Mus musculus Ppp4r1 (Serine/threonine-protein phosphatase 4 regulatory subunit 1) [Q8K2V1]

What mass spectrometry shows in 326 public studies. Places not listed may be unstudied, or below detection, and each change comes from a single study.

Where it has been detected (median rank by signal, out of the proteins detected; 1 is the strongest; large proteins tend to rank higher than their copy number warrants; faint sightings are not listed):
• embryo head [rank 980 of 7400 (1 study)]
• E0771 cells [rank 1000 of 6000 (1 study)]
• late 1-cell embryo [rank 980 of 5200 (2 studies, 800 to 1200)]
• sperm [rank 880 of 4200 (3 studies, 620 to 990)]
• late 2-cell embryo [rank 1000 of 5200 (2 studies, 810 to 1200)]
• ML-1 cells [rank 1300 of 7000 (1 study)]
• NSC-34 cells [rank 1300 of 6300 (1 study)]
• MII oocytes [rank 1200 of 5200 (3 studies, 780 to 1500)]
• cortical neurons (Mus musculus with West Nile virus) [rank 1200 of 4800 (1 study)]
• pluripotent stem cells [rank 1500 of 7000 (1 study)]
• posterior presomitic mesoderm [rank 1500 of 7400 (1 study)]
• cortical astrocytes [rank 1400 of 6500 (1 study)]
• primary neurons [rank 1700 of 9200 (1 study)]
• anterior presomitic mesoderm [rank 1600 of 7500 (1 study)]
• B16-F10 cells [rank 1700 of 7400 (1 study)]
• somites [rank 1700 of 7500 (1 study)]
• testis [rank 1500 of 5500 (8 studies, middle half 1400 to 1800)]
• primary myoblasts [rank 1600 of 6000 (1 study)]
• lens fiber cells [rank 1000 of 2300 (1 study)]
• 8-cell embryo [rank 1300 of 3900 (2 studies, 1300 to 1400)]
• N9 microglia [rank 1800 of 6300 (1 study)]
• bone marrow inflammatory monocytes [rank 1900 of 6700 (1 study)]
• fetal liver HSPCs [rank 1400 of 3800 (1 study)]
• C2C12 cells [rank 1800 of 6100 (2 studies, 1800 to 1900)]
• BMA3.1A7 cells [rank 1800 of 5500 (1 study)]
• embryo [rank 1800 of 5400 (2 studies, 1100 to 2500)]
• oocytes [rank 1100 of 2000 (7 studies, 720 to 1500)]
• neocortex [rank 1800 of 5100 (1 study)]
• morula [rank 1600 of 4300 (2 studies, 1400 to 1900)]
• liver sinusoidal endothelial cells [rank 2000 of 6500 (1 study)]
• iKras PDAC cells [rank 1800 of 5100 (1 study)]
• activated B cells [rank 2300 of 7800 (2 studies, 2100 to 2500)]
• muscle satellite cells [rank 1400 of 2700 (1 study)]
• Pfa1 cells [rank 1700 of 4100 (1 study)]
• 2-cell embryo [rank 1300 of 2200 (1 study)]
• muscle stem cells [rank 2200 of 6900 (1 study)]
• podocytes [rank 2300 of 7400 (1 study)]
• round spermatids [rank 2200 of 6100 (2 studies, 1700 to 2600)]
• MH22a cells [rank 2200 of 6300 (1 study)]
• spinal cord neural stem cells [rank 2100 of 5400 (1 study)]
• neural stem cells [rank 1800 of 4000 (3 studies)]
• blood progenitor cells [rank 2600 of 8300 (1 study)]
• embryonic fibroblasts [rank 2300 of 6400 (20 studies, middle half 2100 to 2600)]
• pancreatic cancer cells [rank 2500 of 7100 (1 study)]
• reticulocytes [rank 1500 of 2500 (1 study)]
• J774A.1 cells [rank 2300 of 5900 (1 study)]
• B16 cells [rank 2200 of 5600 (1 study)]
• B cells [rank 2500 of 6800 (2 studies, 2000 to 2900)]
• fibroblasts [rank 2400 of 6400 (2 studies, 2300 to 2500)]
• tenocytes [rank 2400 of 6200 (1 study)]
• colon epithelial cells [rank 2500 of 6800 (3 studies, 2400 to 3100)]
• mast cells [rank 2500 of 6600 (1 study)]
• head [rank 2300 of 5800 (1 study)]
• blastocyst [rank 2000 of 4400 (3 studies, 1900 to 2100)]
• peritoneal mast cells [rank 2100 of 4700 (1 study)]
• Paneth cells (Mus musculus with Salmonella enterica) [rank 2100 of 4600 (1 study)]
• spinal cord macrophages [rank 2800 of 8400 (1 study)]
• bEnd.3 cells [rank 2300 of 5300 (2 studies, 2100 to 2400)]
• Paneth cells [rank 2100 of 4600 (1 study)]
• retinal progenitor cells [rank 2100 of 4700 (1 study)]
• bone marrow-derived macrophages [rank 2400 of 6200 (7 studies, 1300 to 3100)]
• bone marrow neutrophils [rank 1900 of 3800 (2 studies, 1900 to 2000)]
• granulosa cells [rank 1800 of 3200 (1 study)]
• embryonic stem cells [rank 2300 of 5100 (22 studies, middle half 1900 to 2400)]
• nucleus pulposus [rank 2100 of 4300 (1 study)]
• pericytes [rank 2300 of 5000 (1 study)]
• spermatogonia [rank 2800 of 7300 (1 study)]
• pancreatic islets [rank 3100 of 8500 (2 studies, 2400 to 3800)]
• lung neutrophils [rank 2100 of 4000 (2 studies, 2100 to 2200)]
• LLC cells [rank 2500 of 5500 (1 study)]
• 1-cell embryo [rank 1700 of 2500 (1 study)]
• lung adenocarcinoma cells [rank 2500 of 5500 (1 study)]
• pre-B cells [rank 1900 of 3100 (1 study)]
• Th2 cells [rank 2900 of 7200 (2 studies)]
• glomeruli [rank 3400 of 9700 (1 study)]
• peritoneal exudate cells [rank 2400 of 4700 (1 study)]
• Neuro-2a cells [rank 2900 of 6900 (3 studies, 2400 to 3500)]
• peritoneal macrophages [rank 2900 of 6800 (1 study)]
• NIH-3T3 cells [rank 2400 of 4900 (7 studies, 1600 to 2800)]
• immortalized bone marrow-derived macrophages [rank 2300 of 4400 (5 studies, 1900 to 3100)]
• full-grown oocytes [rank 2000 of 3200 (2 studies, 1400 to 2600)]
• gastruloids [rank 2500 of 5000 (1 study)]
• LM3 cells [rank 2700 of 5800 (1 study)]
• cardiac outflow tract [rank 2800 of 6200 (1 study)]
• macrophages [rank 2600 of 5500 (2 studies, 2600 to 2700)]
• preosteoclasts [rank 2700 of 5600 (1 study)]
• paw skin [rank 3000 of 6900 (2 studies, 2300 to 3600)]
• small intestine [rank 2600 of 5200 (1 study)]
• intestine [rank 3200 of 7800 (2 studies, 2500 to 3900)]
• cultured microglia [rank 3100 of 7000 (1 study)]
• ovary [rank 3000 of 6900 (2 studies, 2900 to 3200)]
• RAW264.7 cells [rank 2700 of 5300 (3 studies, 2400 to 3300)]
• forearm bone [rank 2900 of 6400 (1 study)]
• mIMCD-3 cells [rank 2600 of 5100 (2 studies, 2500 to 2800)]
• bone marrow pro/pre-B cells [rank 2400 of 4200 (1 study)]
• embryonic cerebral cortex [rank 2900 of 6200 (2 studies, 2600 to 3200)]
• CLU177 cells [rank 2400 of 4100 (1 study)]
• synovial fluid cells [rank 2100 of 3100 (1 study)]
• kidney medullary cells [rank 2500 of 4200 (1 study)]
• gonadal white adipocytes [rank 3300 of 7600 (1 study)]
• natural killer cells [rank 2600 of 4600 (1 study)]
• femur [rank 3000 of 6200 (1 study)]
• naive CD4+ T cells [rank 2600 of 4500 (1 study)]
• spermatocytes [rank 3200 of 7000 (1 study)]
• pelvis [rank 3000 of 6100 (1 study)]
• spleen B cells [rank 3000 of 5900 (2 studies, 2500 to 3500)]
• cancer-associated fibroblasts [rank 2900 of 5500 (1 study)]
• AML cells [rank 2900 of 5600 (1 study)]
• IMG microglial cells [rank 3500 of 7700 (2 studies, 3100 to 3800)]
• lung tumor [rank 2800 of 5000 (2 studies, 2100 to 3500)]
• reprogrammed hepatocytes [rank 2400 of 3800 (1 study)]
• thymus [rank 3500 of 7900 (2 studies, 3500 to 3600)]
• lung [rank 3200 of 6500 (12 studies, middle half 2900 to 3500)]
• skin fibroblasts [rank 2900 of 5400 (1 study)]
• ileum [rank 3100 of 6100 (1 study)]
• spleen [rank 3500 of 7500 (9 studies, middle half 3300 to 3500)]
• osteoclasts [rank 2300 of 3400 (1 study)]
• liver endothelial cells [rank 2600 of 4100 (1 study)]
• spinal cord stem cell cultures [rank 3500 of 7700 (1 study)]
• MutuDC cells [rank 3200 of 6400 (1 study)]
• small cell lung cancer cells [rank 3100 of 5700 (1 study)]
• heart [rank 3000 of 5400 (6 studies, 630 to 3900)]
• cortical cultures [rank 2700 of 4200 (1 study)]
• proximal colon [rank 3200 of 5900 (1 study)]
• alveolar macrophages [rank 2600 of 4000 (1 study)]
• distal colon [rank 3200 of 6000 (1 study)]
• NCU10K cells [rank 2500 of 3600 (1 study)]
• blood basophils [rank 2500 of 3700 (1 study)]
• Ba/F3 cells [rank 3000 of 5300 (2 studies, 2700 to 3400)]
• AML12 cells [rank 2700 of 4100 (3 studies, 2200 to 2800)]
• cortical cultures (Mus musculus with Human alphaherpesvirus 1) [rank 2700 of 4100 (1 study)]
• bone marrow [rank 3700 of 7600 (2 studies, 2900 to 4500)]
• cortical neurons [rank 3300 of 6000 (5 studies, 1200 to 4800)]
• lymph node T cells [rank 3500 of 7000 (1 study)]
• colon (Mus musculus with Citrobacter rodentium) [rank 2900 of 4700 (1 study)]
• bone marrow monocytes [rank 2700 of 4100 (1 study)]
• pancreatic cancer organoids [rank 3100 of 5100 (1 study)]
• immortalized macrophages [rank 3000 of 4900 (1 study)]
• activated CD4+ T cells [rank 2900 of 4600 (2 studies, 2700 to 3100)]
• CGR8 cells [rank 3400 of 6000 (1 study)]
• lung fibroblasts [rank 3700 of 7100 (1 study)]
• Hepa 1-6 cells [rank 3900 of 7800 (1 study)]
• epididymal white adipose tissue [rank 3700 of 6700 (2 studies, 3500 to 3900)]
• brain endothelial cells [rank 3900 of 7200 (1 study)]
• preCFU-E bone marrow progenitors [rank 3000 of 4400 (1 study)]
• microglia [rank 3600 of 6300 (5 studies, 3000 to 4400)]
• colon [rank 4000 of 7500 (5 studies, 1800 to 4600)]
• liver [rank 3600 of 6100 (36 studies, middle half 3200 to 4200)]
• blood myeloid cells [rank 3600 of 6000 (1 study)]
• BV-2 cells [rank 3700 of 6200 (3 studies, 2100 to 3800)]
• CD8+ T cells [rank 4000 of 7100 (8 studies, middle half 3800 to 4700)]
• cytotoxic T cells [rank 3800 of 6700 (4 studies, 3300 to 4400)]
• CD4+ T cells [rank 4000 of 7100 (6 studies, 3400 to 4700)]
• visceral adipose tissue [rank 4400 of 8700 (1 study)]
• splenic red pulp macrophages [rank 3800 of 6400 (1 study)]
• gonadal adipose tissue [rank 3800 of 6400 (1 study)]
• subcutaneous adipose tissue [rank 4400 of 8700 (1 study)]
• kidney [rank 3700 of 6000 (9 studies, middle half 3100 to 4100)]
• γδT17 cells [rank 3800 of 6100 (1 study)]
• striatum [rank 4500 of 8800 (1 study)]
• cerebral cortex [rank 4600 of 8600 (1 study)]
• diaphragm [rank 3800 of 6100 (1 study)]
• hippocampal neurons [rank 4200 of 7300 (2 studies, 3100 to 5400)]
• brown adipose tissue [rank 4100 of 7000 (2 studies, 3700 to 4600)]
• large intestine [rank 4200 of 7300 (1 study)]
• stomach [rank 4300 of 7700 (3 studies, 3600 to 4800)]
• retina [rank 4300 of 7300 (1 study)]
• kidney glomerulus [rank 4700 of 8800 (1 study)]
• mini-oocytes [rank 3900 of 6000 (1 study)]
• pancreas [rank 4400 of 7400 (2 studies, 3900 to 4800)]
• subcutaneous white adipose tissue [rank 4000 of 6100 (3 studies, 3500 to 4600)]
• glomerulus [rank 4200 of 6300 (3 studies, 3100 to 5600)]
• T cells [rank 4300 of 6800 (2 studies, 4100 to 4500)]
• dorsal root ganglion [rank 5000 of 8800 (2 studies, 4600 to 5300)]
• hippocampus [rank 4500 of 7200 (2 studies, 4300 to 4700)]
• Th17 cells [rank 4100 of 6000 (1 study)]
• adipose tissue [rank 4300 of 6500 (1 study)]
• hematopoietic progenitor cells [rank 4400 of 6600 (1 study)]
• intestinal epithelial cells [rank 4700 of 7300 (1 study)]
• hepatoma cells [rank 5100 of 8600 (1 study)]
• sciatic nerve [rank 4800 of 7100 (2 studies, 4500 to 5000)]
• thoracic aorta [rank 5200 of 7900 (1 study)]
• brain [rank 5800 of 9400 (3 studies, 3300 to 6200)]

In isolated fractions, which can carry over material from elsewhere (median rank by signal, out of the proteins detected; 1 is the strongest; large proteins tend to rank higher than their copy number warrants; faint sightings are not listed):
• C2C12 cells, cytoplasm [rank 1500 of 6900 (1 study)]
• bone marrow, cytoplasm [rank 2100 of 7300 (1 study)]

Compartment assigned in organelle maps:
• cytosol [E14TG2a cells]

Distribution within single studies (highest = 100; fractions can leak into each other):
• cultured microglia 100, BV-2 cells 64, microglia 16
• small intestine 100, bone marrow 75, spleen 59, lung 58, down to brain 23
• paw skin 100, dorsal root ganglion 38, sciatic nerve 31, dorsal spinal cord 9
• fractions of neural stem cells: cytosol 100, whole 61, nucleus 15
• fractions of 4T1 cells: large extracellular vesicles 100, blebbisomes 60, small extracellular vesicles 58, 2800 g pellet 43

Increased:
• medium conditioned for 24 h by gonadal white adipose tissue adipocytes from high-fat-diet-fed mice | medium from Atg7 knockout adipocytes vs medium from wild type adipocytes, both on high-fat diet | 1.6× (n=4)
• neutrophils differentiated from mouse Hoxb8 cells for 4 days vs mouse Hoxb8 cell-derived progenitors, before differentiation | day 4 neutrophils vs day 0 progenitors, control cells | 1.5× (n=3)
• cytoplasmic fraction of livers from 3-month-old C57BL/6 mice | hepatocyte-specific Atg7 knockout vs control | 2×
• cytoplasmic fraction of livers from 3-month-old C57BL/6 mice | hepatocyte Atg7 knockout with p62 S351A vs control | 2×
• mouse macrophages in culture | Neisseria OMVs (50 µg/mL, 24 h) vs PBS | 1.6× (n=3)
• purified monocytic myeloid-derived suppressor cells differentiated ex vivo from bone marrow of C57BL/6 mice vs ex vivo differentiated bone marrow-derived myeloid cells of C57BL/6 mice cultured in B16F0-MCSF conditioned medium | monocytic MDSC vs TAM | 86× (n=3)
• oocytes isolated from mouse ovaries | postnatal day 5 vs day 2 | 2.1× (n=6)
• primary hepatocytes isolated from liver of adult male C57BL/6NTac mice and 2D-cultured vs liver of adult male C57BL/6NTac mice | 24 h 2D culture of primary hepatocytes vs whole liver | 1.6× (n=8)

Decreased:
• secreted proteins in concentrated culture supernatant of mouse 9091 pancreatic cancer cells | trametinib plus nintedanib (7 days) vs untreated | 1.9× (n=3)
• blastocysts from C57BL/6J female x PWK/PhJ male mice, cultured in vitro from 8-cell embryos vs full-grown oocytes of C57BL/6J female mice | blastocyst vs full-grown oocyte | 2.3× (n=2)
• brain of C57BL/6J mice | 4 weeks vs 1 week of age | 3.4× (n=9)
• EpCAM+ colonic epithelial cells sorted from distal colon of C57BL/6 mice | CRM12 C. rodentium-attached cells (6 dpi) vs uninfected | 1.6× (n=3)
• mouse embryonic fibroblasts and early iPSC colonies during reprogramming with Yamanaka factors | CYLD-deficient vs wild-type, day 4 of reprogramming | 1.6× (n=3)
• heart tissue of mice | heterozygous Chchd10 mutant knock-in vs wild type | 1.4× (n=4)
• cytoplasmic fraction of livers from 3-month-old C57BL/6 mice | p62 T352A knock-in vs p62 wild type, both with hepatocyte Atg7 knockout | 1.7×
• cultured primary mouse mast cells | IgE and IL-4 vs untreated | 1.5× (n=4)
• mouse embryonic fibroblast (MEF) cells | osmotic stress (sucrose 450 mosm/L, 24 h) vs control medium, both mock transfected | 2× (n=5)
• oocyte-like cells (mini-oocytes) induced in culture from mouse embryonic stem cells vs fully grown oocytes collected from ovaries of mice | 4F mini-oocytes (day 21) vs in vivo fully grown oocytes | 2.4× (n=3)
• oocyte-like cells (mini-oocytes) induced in culture from mouse embryonic stem cells vs fully grown oocytes collected from ovaries of mice | 8F mini-oocytes (day 21) vs in vivo fully grown oocytes | 2.9× (n=3)
• sorted male germ cells from mouse testis | zygotene vs leptotene spermatocytes | 1.7× (n=3)
• testis of 11-month-old male mice | human aromatase overexpression (AROM+) vs wild type | 1.6× (n=3)
• testes of adult mice | Mov10l1 conditional knockout vs littermate control | 2.6× (n=5)

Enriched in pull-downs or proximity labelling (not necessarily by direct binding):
• microcystin-LR bead pull-downs from mouse embryonic fibroblasts | microcystin-LR beads vs empty beads, double knockout cells | 2.7× (n=3)

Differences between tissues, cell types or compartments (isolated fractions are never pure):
• Mus musculus | kidney vs brain | 1.5× higher (n=2)
• Mus musculus | liver vs brain | 1.7× higher (n=2)
• mouse neural stem cells | nucleus vs whole cell input | 4.2× lower (n=4)
• mouse neural stem cells | nucleus vs cytosol | 6.9× lower (n=4)

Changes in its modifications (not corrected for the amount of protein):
• S482 phosphorylation (Q8K2V1): quiescent primary lung fibroblasts from mice, grown to confluence in culture | 32 °C vs 37 °C, both in 350 mOsm/l medium | 1.7× higher (n=2)
• S539 phosphorylation (Q8K2V1): cultured hippocampal neurons from mouse embryos (DIV21) | high KCl (56 mM, 5 min) vs low KCl (5.6 mM, 5 min) | 1.4× higher (n=4)